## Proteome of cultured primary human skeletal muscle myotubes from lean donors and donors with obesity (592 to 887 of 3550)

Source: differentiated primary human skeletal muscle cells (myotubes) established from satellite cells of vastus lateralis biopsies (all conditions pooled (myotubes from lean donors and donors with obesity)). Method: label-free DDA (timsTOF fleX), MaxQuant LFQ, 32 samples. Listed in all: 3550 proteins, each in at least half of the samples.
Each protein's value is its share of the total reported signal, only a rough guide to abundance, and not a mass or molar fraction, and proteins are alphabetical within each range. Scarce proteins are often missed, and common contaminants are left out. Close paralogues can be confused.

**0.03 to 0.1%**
Very long-chain specific acyl-CoA dehydrogenase, mitochondrial (ACADVL) [P49748]; Aconitate hydratase, mitochondrial (ACO2) [Q99798]; Gamma-adducin (ADD3) [Q9UEY8]; Adenosylhomocysteinase (AHCY) [P23526]; GTP:AMP phosphotransferase AK3, mitochondrial (AK3) [Q9UIJ7]; Aldehyde dehydrogenase, mitochondrial (ALDH2) [P05091]; Acidic leucine-rich nuclear phosphoprotein 32 family member B (ANP32B) [Q92688]; Coatomer subunit delta (ARCN1) [P48444]; Actin-related protein 2/3 complex subunit 3 (ARPC3) [O15145]; Sodium/potassium-transporting ATPase subunit beta-3 (ATP1B3) [P54709]; ATP synthase peripheral stalk subunit F6, mitochondrial (ATP5PF) [P18859]; V-type proton ATPase subunit C 1 (ATP6V1C1) [P21283]; Calcium/calmodulin-dependent protein kinase type II subunit delta (CAMK2D) [Q13557]; Histone-arginine methyltransferase CARM1 (CARM1) [Q86X55]; Cyclin-dependent kinase inhibitor 2A (CDKN2A) [P42771]; Cytosolic non-specific dipeptidase (CNDP2) [Q96KP4]; Collagen alpha-1(XII) chain (COL12A1) [Q99715]; Collagen alpha-1(III) chain (COL3A1) [P02461]; COP9 signalosome complex subunit 8 (COPS8) [Q99627]; Copine-1 (CPNE1) [Q99829]; Lysosomal protective protein (CTSA) [P10619]; Dipeptidyl peptidase 1 (CTSC) [P53634]; Src substrate cortactin (CTTN) [Q14247]; Protein CutA (CUTA) [O60888]; Dolichyl-diphosphooligosaccharide--protein glycosyltransferase subunit DAD1 (DAD1) [P61803].
Aspartate--tRNA ligase, mitochondrial (DARS2) [Q6PI48]; Spliceosome RNA helicase DDX39B (DDX39B) [Q13838]; ATP-dependent RNA helicase DDX3X (DDX3X) [O00571]; ATP-dependent RNA helicase A (DHX9) [Q08211]; Dipeptidyl peptidase 3 (DPP3) [Q9NY33]; Delta(3,5)-Delta(2,4)-dienoyl-CoA isomerase, mitochondrial (ECH1) [Q13011]; Early endosome antigen 1 (EEA1) [Q15075]; Eukaryotic translation initiation factor 3 subunit A (EIF3A) [Q14152]; Eukaryotic translation initiation factor 3 subunit C (EIF3C/EIF3CL) [Q99613]; Eukaryotic translation initiation factor 3 subunit F (EIF3F) [O00303]; Eukaryotic translation initiation factor 3 subunit L (EIF3L) [Q9Y262]; Epidermal growth factor receptor substrate 15 (EPS15) [P42566]; Erlin-2 (ERLIN2) [O94905]; Extended synaptotagmin-1 (ESYT1) [Q9BSJ8]; Fatty acid-binding protein, heart (FABP3) [P05413]; Four and a half LIM domains protein 2 (FHL2) [Q14192]; Filamin A-interacting protein 1-like (FILIP1L) [Q4L180]; Peptidyl-prolyl cis-trans isomerase FKBP2 (FKBP2) [P26885]; Peptidyl-prolyl cis-trans isomerase FKBP9 (FKBP9) [O95302]; Protein flightless-1 homolog (FLII) [Q13045]; Rab GDP dissociation inhibitor alpha (GDI1) [P31150]; Heme-binding protein 1 (HEBP1) [Q9NRV9]; Heterogeneous nuclear ribonucleoprotein A0 (HNRNPA0) [Q13151]; Heterogeneous nuclear ribonucleoprotein M (HNRNPM) [P52272]; Heterogeneous nuclear ribonucleoprotein U-like protein 2 (HNRNPUL2) [Q1KMD3].
Very-long-chain 3-oxoacyl-CoA reductase (HSD17B12) [Q53GQ0]; Isoamyl acetate-hydrolyzing esterase 1 homolog (IAH1) [Q2TAA2]; Inhibitor of nuclear factor kappa-B kinase-interacting protein (IKBIP) [Q70UQ0]; Importin-9 (IPO9) [Q96P70]; Integrin alpha-V (ITGAV) [P06756]; 3-ketodihydrosphingosine reductase (KDSR) [Q06136]; Kinesin light chain 1 (KLC1) [Q07866]; Kinectin (KTN1) [Q86UP2]; Cytosol aminopeptidase (LAP3) [P28838]; Mitochondrial carrier homolog 2 (MTCH2) [Q9Y6C9]; Nascent polypeptide-associated complex subunit alpha, muscle-specific form (NACA) [E9PAV3]; Nicotinamide phosphoribosyltransferase (NAMPT) [P43490]; Omega-amidase NIT2 (NIT2) [Q9NQR4]; NAD(P) transhydrogenase, mitochondrial (NNT) [Q13423]; Nuclear pore complex protein Nup160 (NUP160) [Q12769]; Nuclear transport factor 2 (NUTF2) [P61970]; Prolyl 4-hydroxylase subunit alpha-2 (P4HA2) [O15460]; Bifunctional phosphoribosylaminoimidazole carboxylase/phosphoribosylaminoimidazole succinocarboxamide synthetase (PAICS) [P22234]; Protein-L-isoaspartate(D-aspartate) O-methyltransferase (PCMT1) [P22061]; PDZ and LIM domain protein 1 (PDLIM1) [O00151]; Xaa-Pro dipeptidase (PEPD) [P12955]; 6-phosphogluconolactonase (PGLS) [O95336]; 1-phosphatidylinositol 4,5-bisphosphate phosphodiesterase delta-1 (PLCD1) [P51178]; Proteolipid protein 2 (PLP2) [Q04941]; Phospholipid phosphatase 1 (PLPP1) [O14494].
Phosphomannomutase 2 (PMM2) [O15305]; Pinin (PNN) [Q9H307]; Phosphoserine aminotransferase (PSAT1) [Q9Y617]; Proteasome subunit beta type-1 (PSMB1) [P20618]; 26S proteasome regulatory subunit 10B (PSMC6) [P62333]; 26S proteasome non-ATPase regulatory subunit 1 (PSMD1) [Q99460]; 26S proteasome non-ATPase regulatory subunit 2 (PSMD2) [Q13200]; Proteasome inhibitor PI31 subunit (PSMF1) [Q92530]; Prostaglandin E synthase 3 (PTGES3) [Q15185]; Ras-related protein Rab-11B (RAB11B/RAB11A) [Q15907]; RNA-binding motif protein, X chromosome (RBMX/RBMXL1) [P38159]; Reticulocalbin-3 (RCN3) [Q96D15]; Rho-related GTP-binding protein RhoG (RHOG) [P84095]; Aminopeptidase B (RNPEP) [Q9H4A4]; Large ribosomal subunit protein uL24 (RPL26) [P61254]; Putative ribosomal protein eL39-like 5 (RPL39P5/RPL39) [Q59GN2]; Ras suppressor protein 1 (RSU1) [Q15404]; RNA transcription, translation and transport factor protein (RTRAF) [Q9Y224]; Protein transport protein Sec24D (SEC24D) [O94855]; Methanethiol oxidase (SELENBP1) [Q13228]; ADP/ATP translocase 2 (SLC25A5) [P05141]; Small nuclear ribonucleoprotein Sm D1 (SNRPD1) [P62314]; NHP2-like protein 1 (SNU13) [P55769]; Sorcin (SRI) [P30626]; Signal recognition particle subunit SRP72 (SRP72) [O76094].
Signal recognition particle receptor subunit beta (SRPRB) [Q9Y5M8]; Single-stranded DNA-binding protein, mitochondrial (SSBP1) [Q04837]; Syntaxin-12 (STX12) [Q86Y82]; Syntaxin-7 (STX7) [O15400]; Succinate--CoA ligase [GDP-forming] subunit beta, mitochondrial (SUCLG2) [Q96I99]; Synaptophysin-like protein 1 (SYPL1) [Q16563]; Translocator protein (TSPO) [P30536]; Twinfilin-1 (TWF1) [Q12792]; Ubiquitin-conjugating enzyme E2 D3 (UBE2D3/UBE2D2) [P61077]; Vesicle-associated membrane protein-associated protein A (VAPA) [Q9P0L0]; X-ray repair cross-complementing protein 6 (XRCC6) [P12956].

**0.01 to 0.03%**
Putative protein-lysine deacylase ABHD14B (ABHD14B) [Q96IU4]; 3-ketoacyl-CoA thiolase, peroxisomal (ACAA1) [P09110]; 3-ketoacyl-CoA thiolase, mitochondrial (ACAA2) [P42765]; Acyl-coenzyme A thioesterase 13 (ACOT13) [Q9NPJ3]; Adenosine deaminase (ADA) [P00813]; Proteasomal ubiquitin receptor ADRM1 (ADRM1) [Q16186]; Aflatoxin B1 aldehyde reductase member 2 (AKR7A2) [O43488]; Retinaldehyde dehydrogenase 3 (ALDH1A3) [P47895].
Mitochondrial 10-formyltetrahydrofolate dehydrogenase (ALDH1L2) [Q3SY69]; Alpha-aminoadipic semialdehyde dehydrogenase (ALDH7A1) [P49419]; AP-2 complex subunit mu (AP2M1) [Q96CW1]; AP-3 complex subunit delta-1 (AP3D1) [O14617]; ADP-ribosylation factor-like protein 8B (ARL8B) [Q9NVJ2]; ATP synthase F(0) complex subunit f, mitochondrial (ATP5MF) [P56134]; V-type proton ATPase subunit G 1 (ATP6V1G1) [O75348]; Barrier-to-autointegration factor (BANF1) [O75531].
Calcyclin-binding protein (CACYBP) [Q9HB71]; Calpain-1 catalytic subunit (CAPN1) [P07384]; Calcium-regulated heat-stable protein 1 (CARHSP1) [Q9Y2V2]; Calpastatin (CAST) [P20810]; Caveolae-associated protein 2 (CAVIN2) [O95810]; Carbonyl reductase [NADPH] 3 (CBR3) [O75828]; Cold-inducible RNA-binding protein (CIRBP) [Q14011]; Creatine kinase B-type (CKB) [P12277].
Clathrin heavy chain 2 (CLTCL1) [P53675]; Collagen alpha-2(VI) chain (COL6A2) [P12110]; COP9 signalosome complex subunit 7a (COPS7A) [Q9UBW8]; Coatomer subunit zeta-1 (COPZ1) [P61923]; Coatomer subunit zeta-2 (COPZ2) [Q9P299]; Cytochrome c oxidase subunit 4 isoform 1, mitochondrial (COX4I1) [P13073]; Cytochrome c oxidase subunit 6B1 (COX6B1) [P14854]; Cartilage-associated protein (CRTAP) [O75718].
Exportin-2 (CSE1L) [P55060]; Cleavage stimulation factor subunit 3 (CSTF3) [Q12996]; Cytochrome b5 (CYB5A) [P00167]; Cytochrome P450 1B1 (CYP1B1) [Q16678]; Aspartate--tRNA ligase, cytoplasmic (DARS1) [P14868]; Acyl-CoA-binding protein (DBI) [P07108]; Serine/threonine-protein kinase DCLK1 (DCLK1) [O15075]; Dynactin subunit 1 (DCTN1) [Q14203].
Dynactin subunit 4 (DCTN4) [Q9UJW0]; DNA damage-binding protein 1 (DDB1) [Q16531]; 2,4-dienoyl-CoA reductase [(3E)-enoyl-CoA-producing], mitochondrial (DECR1) [Q16698]; 7-dehydrocholesterol reductase (DHCR7) [Q9UBM7]; Dihydrolipoyl dehydrogenase, mitochondrial (DLD) [P09622]; Dynamin-1-like protein (DNM1L) [O00429]; Cytoplasmic dynein 1 intermediate chain 2 (DYNC1I2) [Q13409]; Dynein light chain Tctex-type 1 (DYNLT1) [P63172].
EH domain-containing protein 1 (EHD1) [Q9H4M9]; Eukaryotic translation initiation factor 2 subunit 1 (EIF2S1) [P05198]; Eukaryotic translation initiation factor 3 subunit G (EIF3G) [O75821]; Eukaryotic translation initiation factor 3 subunit K (EIF3K) [Q9UBQ5]; Band 4.1-like protein 2 (EPB41L2) [O43491]; Endoplasmic reticulum-Golgi intermediate compartment protein 1 (ERGIC1) [Q969X5]; Erlin-1 (ERLIN1) [O75477]; ERO1-like protein alpha (ERO1A) [Q96HE7].
Endoplasmic reticulum resident protein 44 (ERP44) [Q9BS26]; Eukaryotic peptide chain release factor subunit 1 (ETF1) [P62495]; RNA-binding protein EWS (EWSR1) [Q01844]; Fatty acid-binding protein 5 (FABP5) [Q01469]; Protein FAM162A (FAM162A) [Q96A26]; Protein FAM3C (FAM3C) [Q92520]; Protein FAM98A (FAM98A) [Q8NCA5]; Mitochondrial fission 1 protein (FIS1) [Q9Y3D6].
Ras GTPase-activating protein-binding protein 1 (G3BP1) [Q13283]; Golgi apparatus protein 1 (GLG1) [Q92896]; Guanine nucleotide-binding protein subunit alpha-11 (GNA11) [P29992]; Glucosamine 6-phosphate N-acetyltransferase (GNPNAT1) [Q96EK6]; Golgi reassembly-stacking protein 2 (GORASP2) [Q9H8Y8]; Aspartate aminotransferase, cytoplasmic (GOT1) [P17174]; Probable glutathione peroxidase 8 (GPX8) [Q8TED1]; Glyoxylate reductase/hydroxypyruvate reductase (GRHPR) [Q9UBQ7].
Progranulin (GRN) [P28799]; Glutathione reductase, mitochondrial (GSR) [P00390]; Glutathione S-transferase Mu 2 (GSTM2) [P28161]; Glutathione S-transferase Mu 3 (GSTM3) [P21266]; Glycogenin-1 (GYG1) [P46976]; Histone H1.0 (H1-0) [P07305]; Histone H2A type 1-C (H2AC6/H2AC25/H2AC4) [Q93077]; Very-long-chain (3R)-3-hydroxyacyl-CoA dehydratase 3 (HACD3) [Q9P035].
Hydroxyacyl-coenzyme A dehydrogenase, mitochondrial (HADH) [Q16836]; Signal peptide peptidase (HM13) [Q8TCT9]; High mobility group protein B1 (HMGB1) [P09429]; Heme oxygenase 1 (HMOX1) [P09601]; Heterogeneous nuclear ribonucleoprotein H3 (HNRNPH3) [P31942]; Putative heat shock protein HSP 90-beta 2 (HSP90AB2P) [Q58FF8]; Isoleucine--tRNA ligase, mitochondrial (IARS2) [Q9NSE4]; Immediate early response 3-interacting protein 1 (IER3IP1) [Q9Y5U9].
Integrin alpha-5 (ITGA5) [P08648]; Lysosome-associated membrane glycoprotein 2 (LAMP2) [P13473]; Ragulator complex protein LAMTOR2 (LAMTOR2) [Q9Y2Q5]; Ragulator complex protein LAMTOR3 (LAMTOR3) [Q9UHA4]; Ragulator complex protein LAMTOR5 (LAMTOR5) [O43504]; Leucine--tRNA ligase, cytoplasmic (LARS1) [Q9P2J5]; Protein ERGIC-53 (LMAN1) [P49257]; Prolow-density lipoprotein receptor-related protein 1 (LRP1) [Q07954].
Leucine-rich repeat-containing protein 47 (LRRC47) [Q8N1G4]; U6 snRNA-associated Sm-like protein LSm5 (LSM5) [Q9Y4Y9]; Microtubule-associated protein 1A (MAP1A) [P78559]; Mitogen-activated protein kinase 1 (MAPK1) [P28482]; Methionine--tRNA ligase, cytoplasmic (MARS1) [P56192]; Melanotransferrin (MELTF) [P08582]; Methylmalonyl-CoA mutase, mitochondrial (MMUT) [P22033]; Small ribosomal subunit protein mS27 (MRPS27) [Q92552].
mRNA turnover protein 4 homolog (MRTO4) [Q9UKD2]; Myeloid-derived growth factor (MYDGF) [Q969H8]; Myosin-14 (MYH14) [Q7Z406]; Myosin-3 (MYH3) [P11055]; Nucleosome assembly protein 1-like 4 (NAP1L4) [Q99733]; Asparagine--tRNA ligase, cytoplasmic (NARS1) [O43776]; Nck-associated protein 1 (NCKAP1) [Q9Y2A7]; NADH dehydrogenase [ubiquinone] 1 alpha subcomplex subunit 13 (NDUFA13) [Q9P0J0].
Protein Niban 2 (NIBAN2) [Q96TA1]; Nucleoside diphosphate kinase A (NME1) [P15531]; Puromycin-sensitive aminopeptidase (NPEPPS) [P55786]; NSFL1 cofactor p47 (NSFL1C) [Q9UNZ2]; NudC domain-containing protein 2 (NUDCD2) [Q8WVJ2]; Obg-like ATPase 1 (OLA1) [Q9NTK5]; Ubiquitin thioesterase OTUB1 (OTUB1) [Q96FW1]; Prolyl 3-hydroxylase 1 (P3H1) [Q32P28].
Proliferation-associated protein 2G4 (PA2G4) [Q9UQ80]; Protein kinase C and casein kinase substrate in neurons protein 2 (PACSIN2) [Q9UNF0]; Platelet-activating factor acetylhydrolase IB subunit alpha2 (PAFAH1B2) [P68402]; Serine/threonine-protein kinase PAK 2 (PAK2) [Q13177]; Pyridoxal kinase (PDXK) [O00764]; ATP-dependent 6-phosphofructokinase, liver type (PFKL) [P17858]; Phosphoacetylglucosamine mutase (PGM3) [O95394]; Membrane-associated progesterone receptor component 1 (PGRMC1) [O00264].
Perilipin-2 (PLIN2) [Q99541]; Procollagen-lysine,2-oxoglutarate 5-dioxygenase 1 (PLOD1) [Q02809]; Serum paraoxonase/arylesterase 2 (PON2) [Q15165]; Peptidyl-prolyl cis-trans isomerase C (PPIC) [P45877]; Protein phosphatase 1 regulatory subunit 7 (PPP1R7) [Q15435]; cAMP-dependent protein kinase type I-alpha regulatory subunit (PRKAR1A) [P10644]; DNA-dependent protein kinase catalytic subunit (PRKDC) [P78527]; Proteasome subunit alpha type-4 (PSMA4) [P25789].
26S proteasome regulatory subunit 4 (PSMC1) [P62191]; 26S proteasome regulatory subunit 6A (PSMC3) [P17980]; 26S proteasome regulatory subunit 8 (PSMC5) [P62195]; 26S proteasome non-ATPase regulatory subunit 13 (PSMD13) [Q9UNM6]; 26S proteasome non-ATPase regulatory subunit 14 (PSMD14) [O00487]; Proteasome activator complex subunit 1 (PSME1) [Q06323]; Prostaglandin E synthase (PTGES) [O14684]; Receptor-type tyrosine-protein phosphatase alpha (PTPRA) [P18433].
Peptidyl-tRNA hydrolase 2, mitochondrial (PTRH2) [Q9Y3E5]; Dihydropteridine reductase (QDPR) [P09417]; Ras-related protein Rab-13 (RAB13) [P51153]; Ras-related protein Rab-14 (RAB14) [P61106]; Ras-related protein Ral-A (RALA) [P11233]; Receptor expression-enhancing protein 5 (REEP5) [Q00765]; Protein RER1 (RER1) [O15258]; Raftlin (RFTN1) [Q14699].
Rho-related GTP-binding protein RhoC (RHOC) [P08134]; E3 ubiquitin-protein ligase RNF213 (RNF213) [Q63HN8]; Large ribosomal subunit protein eL36 (RPL36) [Q9Y3U8]; Ribosomal protein eL42-like (RPL36AL) [Q969Q0]; Ras-related protein R-Ras2 (RRAS2) [P62070]; RuvB-like 1 (RUVBL1) [Q9Y265]; Protein S100-A16 (S100A16) [Q96FQ6]; Secernin-1 (SCRN1) [Q12765].
Syntenin-1 (SDCBP) [O00560]; Plasminogen activator inhibitor 2 (SERPINB2) [P05120]; Sideroflexin-1 (SFXN1) [Q9H9B4]; Serine hydroxymethyltransferase, mitochondrial (SHMT2) [P34897]; Tricarboxylate transport protein, mitochondrial (SLC25A1) [P53007]; SNARE-associated protein Snapin (SNAPIN) [O95295]; Sorting nexin-12 (SNX12) [Q9UMY4]; Serine/arginine-rich splicing factor 3 (SRSF3) [P84103].
Translocon-associated protein subunit alpha (SSR1) [P43307]; Protein TFG (TFG) [Q92734]; Fructose-2,6-bisphosphatase TIGAR (TIGAR) [Q9NQ88]; Transmembrane emp24 domain-containing protein 10 (TMED10) [P49755]; Thiol S-methyltransferase TMT1A (TMT1A) [Q9H8H3]; Transportin-1 (TNPO1) [Q92973]; Translationally-controlled tumor protein (TPT1) [P13693]; Transformer-2 protein homolog beta (TRA2B) [P62995].
E3 ubiquitin/ISG15 ligase TRIM25 (TRIM25) [Q14258]; Triple functional domain protein (TRIO) [O75962]; Titin (TTN) [Q8WZ42]; UDP-N-acetylhexosamine pyrophosphorylase (UAP1) [Q16222]; E3 ubiquitin-protein ligase UBR4 (UBR4) [Q5T4S7]; Ubiquitin carboxyl-terminal hydrolase isozyme L3 (UCHL3) [P15374]; Ubiquitin carboxyl-terminal hydrolase 14 (USP14) [P54578]; Vacuolar protein sorting-associated protein VTA1 homolog (VTA1) [Q9NP79].
Tyrosine--tRNA ligase, cytoplasmic (YARS1) [P54577].